# Sepiapterin reductase (spra) in Danio rerio [F1QWX4]

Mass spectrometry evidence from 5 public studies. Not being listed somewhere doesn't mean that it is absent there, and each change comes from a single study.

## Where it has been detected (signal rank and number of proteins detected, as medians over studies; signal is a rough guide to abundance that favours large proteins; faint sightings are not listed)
* PAC2 cells; #1000 of 6400 (1 study)
* sperm; #1100 of 4700 (1 study)
* liver; #1800 of 5200 (1 study)
* eye; #1900 of 2700 (1 study)

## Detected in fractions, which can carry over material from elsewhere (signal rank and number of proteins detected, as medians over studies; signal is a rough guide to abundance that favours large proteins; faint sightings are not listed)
* lens, cortex; #310 of 1600 (1 study)
* lens, nucleus; #400 of 1500 (1 study)